# Arabidopsis thaliana AAP1 Amino acid permease 1

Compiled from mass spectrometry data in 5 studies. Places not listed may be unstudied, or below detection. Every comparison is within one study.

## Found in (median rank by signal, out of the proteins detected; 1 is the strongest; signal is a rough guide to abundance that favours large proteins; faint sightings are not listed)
- root: no. 4200 of 7100 (2 studies, 3300 to 5200)
- seed: no. 5100 of 7800 (1 study)

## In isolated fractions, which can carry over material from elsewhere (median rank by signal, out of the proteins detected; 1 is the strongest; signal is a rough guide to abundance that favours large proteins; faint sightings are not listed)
- seed, polysomes: no. 1400 of 5300 (1 study)

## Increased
- Arabidopsis thaliana Col-0 plants | carbon starvation vs control with carbon | 4.5× (n=4)

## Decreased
- seeds of Arabidopsis thaliana accession Cvi-0 | imbibed (48 h) vs after-ripened seeds, monosomal fraction | 3.2× (n=3)